# Plk4 (Serine/threonine-protein kinase PLK4), Mus musculus

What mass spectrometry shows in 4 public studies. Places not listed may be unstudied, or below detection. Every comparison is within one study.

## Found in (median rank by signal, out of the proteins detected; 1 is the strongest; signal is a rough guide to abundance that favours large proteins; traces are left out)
* MutuDC cells [no. 1700 of 6400 (1 study)]

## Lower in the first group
* high-fat diet vs normal chow diet, in liver of mice: 1.7× (n=8)

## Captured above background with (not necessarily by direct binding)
* APEX2-CDK3 proximity labeling vs control AAV, in biotin-phenol proximity-labeled streptavidin pull-downs from AAV-infected primary mouse cortical neurons: quantified only in APEX2-CDK3 (n=3)
* PSD95 intrabody-TurboID vs control TurboID, wild-type mice, 1 month, in biotinylated proteins captured from hippocampal CA1 pyramidal neurons of mice: 2.4× (n=4)